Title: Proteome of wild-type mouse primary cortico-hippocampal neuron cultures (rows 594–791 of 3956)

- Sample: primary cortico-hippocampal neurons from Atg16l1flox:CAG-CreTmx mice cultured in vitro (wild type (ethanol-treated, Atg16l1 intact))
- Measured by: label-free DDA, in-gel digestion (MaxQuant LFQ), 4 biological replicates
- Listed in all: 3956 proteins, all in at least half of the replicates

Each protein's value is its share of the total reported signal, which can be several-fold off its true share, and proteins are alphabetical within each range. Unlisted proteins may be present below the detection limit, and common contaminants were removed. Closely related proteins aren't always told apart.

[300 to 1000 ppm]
- Long-chain-fatty-acid--CoA ligase 6 (Acsl6) [Q91WC3]
- Alpha-aminoadipic semialdehyde dehydrogenase (Aldh7a1) [Q9DBF1]
- Coatomer subunit gamma-1 (Copg1) [Q9QZE5]
- Eukaryotic translation initiation factor 3 subunit B (Eif3b) [Q8JZQ9]
- F-box only protein 2 (Fbxo2) [Q80UW2]
- Golgi apparatus protein 1 (Glg1) [Q61543]
- 3-hydroxyacyl-CoA dehydrogenase type-2 (Hsd17b10) [O08756]
- Importin-7 (Ipo7) [Q9EPL8]
- Myelin expression factor 2 (Myef2) [Q8C854]
- Poly(rC)-binding protein 2 (Pcbp2) [Q61990]
- Prohibitin-2 (Phb2) [O35129]
- Protein arginine N-methyltransferase 1 (Prmt1) [Q9JIF0]
- Large ribosomal subunit protein eL27 (Rpl27) [P61358]
- Transmembrane protein 43 (Tmem43) [Q9DBS1]
- Tubulin alpha-1B chain (Tuba1b) [P05213]
- Vesicle-associated membrane protein 2 (Vamp2) [P63044]

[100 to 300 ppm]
- Active breakpoint cluster region-related protein (Abr) [Q5SSL4]
- Medium-chain specific acyl-CoA dehydrogenase, mitochondrial (Acadm) [P45952]
- Short/branched chain specific acyl-CoA dehydrogenase, mitochondrial (Acadsb) [Q9DBL1]
- Acyl-coenzyme A thioesterase 1 (Acot1) [O55137]
- Beta-adducin (Add2) [Q9QYB8]
- Alcohol dehydrogenase class-3 (Adh5) [P28474]
- Glycogen debranching enzyme (Agl) [F8VPN4]
- GTP:AMP phosphotransferase AK3, mitochondrial (Ak3) [Q9WTP7]
- Succinate-semialdehyde dehydrogenase, mitochondrial (Aldh5a1) [Q8BWF0]
- Methylmalonate-semialdehyde/malonate-semialdehyde dehydrogenase [acylating], mitochondrial (Aldh6a1) [Q9EQ20]
- Annexin A7 (Anxa7) [Q07076]
- AP-1 complex subunit beta-1 (Ap1b1) [O35643]
- AP-3 complex subunit beta-2 (Ap3b2) [Q9JME5]
- Coatomer subunit delta (Arcn1) [Q5XJY5]
- Actin-related protein 2/3 complex subunit 3 (Arpc3) [Q9JM76]
- Actin-related protein 2/3 complex subunit 4 (Arpc4) [P59999]
- Bifunctional purine biosynthesis protein ATIC (Atic) [Q9CWJ9]
- Myc box-dependent-interacting protein 1 (Bin1) [O08539]
- CaM kinase-like vesicle-associated protein (Camkv) [Q3UHL1]
- Caprin-1 (Caprin1) [Q60865]
- Peripheral plasma membrane protein CASK (Cask) [O70589]
- CD81 antigen (Cd81) [P35762]
- Cell cycle exit and neuronal differentiation protein 1 (Cend1) [Q9JKC6]
- CLIP-associating protein 2 (Clasp2) [Q8BRT1]
- Clusterin (Clu) [Q06890]
- Cytosolic non-specific dipeptidase (Cndp2) [Q9D1A2]
- COP9 signalosome complex subunit 4 (Cops4) [O88544]
- Cytochrome c oxidase subunit 6C (Cox6c) [Q9CPQ1]
- Cold shock domain-containing protein E1 (Csde1) [Q91W50]
- Coxsackievirus and adenovirus receptor homolog (Cxadr) [P97792]
- Cytochrome b5 (Cyb5a) [P56395]
- Cytochrome c1, heme protein, mitochondrial (Cyc1) [Q9D0M3]
- CYFIP-related Rac1 interactor B (Cyrib) [Q921M7]
- Drebrin-like protein (Dbnl) [Q62418]
- Putative hydrolase DDAH2 (Ddah2) [Q99LD8]
- Dolichyl-diphosphooligosaccharide--protein glycosyltransferase 48 kDa subunit (Ddost) [O54734]
- Probable ATP-dependent RNA helicase DDX6 (Ddx6) [P54823]
- A-type potassium channel modulatory protein DPP6 (Dpp6) [Q9Z218]
- Dual specificity protein phosphatase 3 (Dusp3) [Q9D7X3]
- Eukaryotic translation initiation factor 3 subunit C (Eif3c) [Q8R1B4]
- Eukaryotic translation initiation factor 3 subunit I (Eif3i) [Q9QZD9]
- Eukaryotic translation initiation factor 3 subunit L (Eif3l) [Q8QZY1]
- Eukaryotic translation initiation factor 4B (Eif4b) [Q8BGD9]
- Eukaryotic translation initiation factor 4H (Eif4h) [Q9WUK2]
- Elongin-B (Elob) [P62869]
- Band 4.1-like protein 3 (Epb41l3) [Q9WV92]
- ELKS/Rab6-interacting/CAST family member 1 (Erc1) [Q99MI1]
- Erlin-2 (Erlin2) [Q8BFZ9]
- Electron transfer flavoprotein subunit beta (Etfb) [Q9DCW4]
- Electron transfer flavoprotein-ubiquinone oxidoreductase, mitochondrial (Etfdh) [Q921G7]
- Fatty acid-binding protein, heart (Fabp3) [P11404]
- Phenylalanine--tRNA ligase beta subunit (Farsb) [Q9WUA2]
- Flotillin-1 (Flot1) [O08917]
- Flotillin-2 (Flot2) [Q60634]
- Ferritin heavy chain (Fth1) [P09528]
- RNA-binding protein FUS (Fus) [P56959]
- Glutamate--cysteine ligase catalytic subunit (Gclc) [P97494]
- Stalled ribosome sensor GCN1 (Gcn1) [E9PVA8]
- Glyoxalase domain-containing protein 4 (Glod4) [Q9CPV4]
- Glycerol-3-phosphate dehydrogenase 1-like protein (Gpd1l) [Q3ULJ0]
- Gephyrin (Gphn) [Q8BUV3]
- Glutathione peroxidase 1 (Gpx1) [P11352]
- Progranulin (Grn) [P28798]
- Eukaryotic peptide chain release factor GTP-binding subunit ERF3A (Gspt1) [Q8R050]
- Glutathione S-transferase A4 (Gsta4) [P24472]
- Glutathione S-transferase Mu 5 (Gstm5) [P48774]
- Histone H1.1 (H1-1) [P43275]
- Heterogeneous nuclear ribonucleoprotein U-like protein 2 (Hnrnpul2) [Q00PI9]
- Heterochromatin protein 1-binding protein 3 (Hp1bp3) [Q3TEA8]
- Very-long-chain 3-oxoacyl-CoA reductase (Hsd17b12) [O70503]
- Heat shock 70 kDa protein 12A (Hspa12a) [Q8K0U4]
- Heat shock-related 70 kDa protein 2 (Hspa2) [P17156]
- Hypoxia up-regulated protein 1 (Hyou1) [Q9JKR6]
- Isoleucine--tRNA ligase, cytoplasmic (Iars1) [Q8BU30]
- Ras GTPase-activating-like protein IQGAP1 (Iqgap1) [Q9JKF1]
- Integrin alpha-V (Itgav) [P43406]
- Integrin beta-1 (Itgb1) [P09055]
- Lysine--tRNA ligase (Kars1) [Q99MN1]
- Kinesin-like protein KIF21B (Kif21b) [Q9QXL1]
- Kinesin-1 heavy chain (Kif5b) [Q61768]
- Kinesin light chain 1 (Klc1) [O88447]
- Cytosol aminopeptidase (Lap3) [Q9CPY7]
- Plastin-2 (Lcp1) [Q61233]
- Mitochondrial proton/calcium exchanger protein (Letm1) [Q9Z2I0]
- Leukotriene A-4 hydrolase (Lta4h) [P24527]
- Microtubule-associated protein 6 (Map6) [Q7TSJ2]
- Large ribosomal subunit protein mL39 (Mrpl39) [Q9JKF7]
- Mitochondrial carrier homolog 2 (Mtch2) [Q791V5]
- Unconventional myosin-VI (Myo6) [E9Q175]
- Nascent polypeptide-associated complex subunit alpha (Naca) [Q60817]
- Nucleosome assembly protein 1-like 4 (Nap1l4) [Q78ZA7]
- Asparagine--tRNA ligase, cytoplasmic (Nars1) [Q8BP47]
- Neurocalcin-delta (Ncald) [Q91X97]
- NADH dehydrogenase [ubiquinone] 1 alpha subcomplex subunit 10, mitochondrial (Ndufa10) [Q99LC3]
- NADH dehydrogenase [ubiquinone] 1 alpha subcomplex subunit 8 (Ndufa8) [Q9DCJ5]
- NADH dehydrogenase [ubiquinone] flavoprotein 1, mitochondrial (Ndufv1) [Q91YT0]
- Na(+)/H(+) exchange regulatory cofactor NHE-RF1 (Nherf1) [P70441]
- NPC intracellular cholesterol transporter 2 (Npc2) [Q9Z0J0]
- Neurexin-1 (Nrxn1) [Q9CS84]
- Neurotrimin (Ntm) [Q99PJ0]
- Nucleobindin-1 (Nucb1) [Q02819]
- Dynamin-like GTPase OPA1, mitochondrial (Opa1) [P58281]
- Opioid binding protein/cell adhesion molecule-like (Opcml) [Q6DFY2]
- Ubiquitin thioesterase OTUB1 (Otub1) [Q7TQI3]
- Protein PALS2 (Pals2) [Q9JLB0]
- Propionyl-CoA carboxylase alpha chain, mitochondrial (Pcca) [Q91ZA3]
- Programmed cell death 6-interacting protein (Pdcd6ip) [Q9WU78]
- PDZ and LIM domain protein 4 (Pdlim4) [P70271]
- Phosphoglucomutase-1 (Pgm1) [Q9D0F9]
- Membrane-associated progesterone receptor component 1 (Pgrmc1) [O55022]
- Prohibitin 1 (Phb1) [P67778]
- 14 kDa phosphohistidine phosphatase (Phpt1) [Q9DAK9]
- Phosphatidylinositol transfer protein alpha isoform (Pitpna) [P53810]
- 1-phosphatidylinositol 4,5-bisphosphate phosphodiesterase beta-1 (Plcb1) [Q9Z1B3]
- NADPH--cytochrome P450 reductase (Por) [P37040]
- Serine/threonine-protein phosphatase 2A 55 kDa regulatory subunit B alpha isoform (Ppp2r2a) [Q6P1F6]
- Serine/threonine-protein phosphatase 2B catalytic subunit beta isoform (Ppp3cb) [P48453]
- Calcineurin subunit B type 1 (Ppp3r1) [Q63810]
- Protein kinase C alpha type (Prkca) [P20444]
- Glucosidase 2 subunit beta (Prkcsh) [O08795]
- Pre-mRNA-processing factor 19 (Prpf19) [Q99KP6]
- Ribose-phosphate pyrophosphokinase 2 (Prps2) [Q9CS42]
- Proteasome subunit beta type-1 (Psmb1) [O09061]
- Proteasome subunit beta type-6 (Psmb6) [Q60692]
- 26S proteasome regulatory subunit 4 (Psmc1) [P62192]
- 26S proteasome regulatory subunit 6A (Psmc3) [O88685]
- 26S proteasome non-ATPase regulatory subunit 12 (Psmd12) [Q9D8W5]
- Prothymosin alpha (Ptma) [P26350]
- Transcriptional regulator protein Pur-beta (Purb) [O35295]
- Arginine--tRNA ligase, cytoplasmic (Rars1) [Q9D0I9]
- RNA binding motif protein, X-linked-like-1 (Rbmxl1) [Q91VM5]
- Reticulocalbin-2 (Rcn2) [Q8BP92]
- Large ribosomal subunit protein uL11 (Rpl12) [P35979]
- Large ribosomal subunit protein uL13 (Rpl13a) [P19253]
- Large ribosomal subunit protein uL14 (Rpl23) [P62830]
- Large ribosomal subunit protein uL15 (Rpl27a) [P14115]
- Large ribosomal subunit protein eL28 (Rpl28) [P41105]
- Large ribosomal subunit protein uL29 (Rpl35) [Q6ZWV7]
- Large ribosomal subunit protein eL43 (Rpl37a) [P61514]
- Small ribosomal subunit protein uS12 (Rps23) [P62267]
- Small ribosomal subunit protein eS27 (Rps27) [Q6ZWU9]
- Small ribosomal subunit protein eS6 (Rps6) [P62754]
- RuvB-like 2 (Ruvbl2) [Q9WTM5]
- Serine--tRNA ligase, cytoplasmic (Sars1) [P26638]
- Sterol carrier protein 2 (Scp2) [P32020]
- Protein transport protein Sec31A (Sec31a) [Q3UPL0]
- SERPINE1 mRNA-binding protein 1 (Serbp1) [Q9CY58]
- Sideroflexin-5 (Sfxn5) [Q925N0]
- SH3 domain-binding glutamic acid-rich-like protein 3 (Sh3bgrl3) [Q91VW3]
- Tricarboxylate transport protein, mitochondrial (Slc25a1) [Q8JZU2]
- Mitochondrial 2-oxoglutarate/malate carrier protein (Slc25a11) [Q9CR62]
- Sodium- and chloride-dependent GABA transporter 1 (Slc6a1) [P31648]
- U5 small nuclear ribonucleoprotein 200 kDa helicase (Snrnp200) [Q6P4T2]
- Small nuclear ribonucleoprotein Sm D3 (Snrpd3) [P62320]
- Sorting nexin-3 (Snx3) [O70492]
- Serine/arginine-rich splicing factor 1 (Srsf1) [Q6PDM2]
- Serine/arginine-rich splicing factor 7 (Srsf7) [Q8BL97]
- Lupus La protein homolog (Ssb) [P32067]
- Stathmin-2 (Stmn2) [P55821]
- Serine-threonine kinase receptor-associated protein (Strap) [Q9Z1Z2]
- Synaptic vesicle glycoprotein 2A (Sv2a) [Q9JIS5]
- Heterogeneous nuclear ribonucleoprotein Q (Syncrip) [A0A0R4J259]
- Transgelin-3 (Tagln3) [Q9R1Q8]
- TAR DNA-binding protein 43 (Tardbp) [Q921F2]
- Thimet oligopeptidase (Thop1) [Q8C1A5]
- Talin-2 (Tln2) [Q71LX4]
- Mitochondrial import receptor subunit TOM70 (Tomm70) [Q9CZW5]
- Tripartite motif-containing protein 2 (Trim2) [Q9ESN6]
- Translin (Tsn) [Q62348]
- Tubulin alpha-4A chain (Tuba4a) [P68368]
- Twinfilin-1 (Twf1) [Q91YR1]
- Thioredoxin-like protein 1 (Txnl1) [Q8CDN6]
- Ubiquitin-conjugating enzyme E2 L3 (Ube2l3) [P68037]
- Ubiquitin-conjugating enzyme E2 variant 1 (Ube2v1) [Q9CZY3]
- Ubiquitin carboxyl-terminal hydrolase isozyme L3 (Uchl3/Uchl4) [Q9JKB1]
- UDP-glucose:glycoprotein glucosyltransferase 1 (Uggt1) [Q6P5E4]
- Cytochrome b-c1 complex subunit 7 (Uqcrb) [Q9D855]
- General vesicular transport factor p115 (Uso1) [Q9Z1Z0]
- Vesicle-associated membrane protein-associated protein B (Vapb) [Q9QY76]
- Valine--tRNA ligase (Vars1) [Q9Z1Q9]
- Vacuolar protein sorting-associated protein 29 (Vps29) [Q9QZ88]
- Exportin-1 (Xpo1) [Q6P5F9]